Proteome of human pancreatic cancer cells after 24 hours of subasumstat versus vehicle

Human pancreatic ductal adenocarcinoma cells were treated for 24 hours with subasumstat or vehicle, and whole-cell proteins were quantified with TMTpro tags. Subasumstat (TAK-981) inhibits the SUMO-activating E1 enzyme. This blocks attachment of SUMO to target proteins, a modification that regulates transcription, DNA repair and antiviral signalling.

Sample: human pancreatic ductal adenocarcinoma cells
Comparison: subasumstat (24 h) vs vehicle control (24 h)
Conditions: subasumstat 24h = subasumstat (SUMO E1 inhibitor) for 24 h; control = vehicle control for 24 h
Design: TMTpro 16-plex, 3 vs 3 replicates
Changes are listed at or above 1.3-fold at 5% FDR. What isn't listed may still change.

Of 8184 proteins compared, 1 was higher and none lower in “subasumstat 24h” than in “control”.

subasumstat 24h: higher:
FAM111A – Serine protease FAM111A  3.1x, 3/3 agree

The serine protease FAM111A rises 3.1-fold. On its own, SUMO E1 inhibition for 24 hours leaves most protein amounts in these cells little changed.